== Toxoplasma gondii TGGT1_310080, AMP-binding enzyme domain-containing protein ==

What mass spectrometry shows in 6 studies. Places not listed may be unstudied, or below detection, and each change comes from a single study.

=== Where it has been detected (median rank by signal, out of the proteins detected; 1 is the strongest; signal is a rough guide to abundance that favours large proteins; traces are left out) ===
tachyzoites: no. 230 of 4400 (3 studies, 200 to 340)
cultured cells: no. 230 of 2600 (1 study)

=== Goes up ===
Toxoplasma gondii infection vs uninfected — cultured human cells — quantified only in infected (n=6)

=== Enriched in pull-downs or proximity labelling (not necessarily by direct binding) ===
SDHB-HA pull-down vs QCR2-HA pull-down — anti-HA immunoprecipitations from Toxoplasma gondii tachyzoites — 2.9x (n=4)